Gallus gallus TCEB3, Elongin-A

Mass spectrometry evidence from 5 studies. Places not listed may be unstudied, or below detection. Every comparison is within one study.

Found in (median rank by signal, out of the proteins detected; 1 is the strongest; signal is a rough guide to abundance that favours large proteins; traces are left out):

- DT40 cells: #2200 of 5100 (2 studies, 1900 to 2400)
- bursa of Fabricius (Gallus gallus with Reticuloendotheliosis virus): #2600 of 5600 (1 study)
- midbrain: #3900 of 5800 (1 study)

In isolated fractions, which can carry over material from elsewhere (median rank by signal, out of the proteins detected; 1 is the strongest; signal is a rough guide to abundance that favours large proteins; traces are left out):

- DT40 cells, chromatin: #790 of 4200 (1 study)

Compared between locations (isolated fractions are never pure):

- Gallus gallus embryo cells | migrasomes (collagen) vs cell body | 1.7x lower (n=3)
- Gallus gallus embryo cells | migrasomes (trypsin) vs cell body | 2.3x lower (n=2)